Title: NADH:ubiquinone oxidoreductase subunit B11 (NDUFB11) in Canis lupus [F1PG47]

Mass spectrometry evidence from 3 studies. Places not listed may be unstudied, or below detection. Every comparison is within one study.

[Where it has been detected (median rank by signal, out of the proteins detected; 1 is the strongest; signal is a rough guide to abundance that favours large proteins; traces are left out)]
- endothelial colony-forming cells	#2700 of 7200 (1 study)

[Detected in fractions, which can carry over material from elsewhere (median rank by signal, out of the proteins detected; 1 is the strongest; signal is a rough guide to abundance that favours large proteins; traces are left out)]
- proximal colon, mucus	#570 of 3200 (1 study)
- distal colon, mucus	#650 of 3600 (1 study)
- cecum, mucus	#640 of 2700 (1 study)

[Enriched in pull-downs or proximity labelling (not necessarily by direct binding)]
- claudin 10b pull-down vs GFP alone — anti-GFP pull-downs from MDCK-C7 cells expressing tagged human claudins or GFP — 3.6× (n=4)
- claudin 12 pull-down vs GFP alone — anti-GFP pull-downs from MDCK-C7 cells expressing tagged human claudins or GFP — 3.1× (n=4)
- claudin 15 pull-down vs GFP alone — anti-GFP pull-downs from MDCK-C7 cells expressing tagged human claudins or GFP — 3.1× (n=4)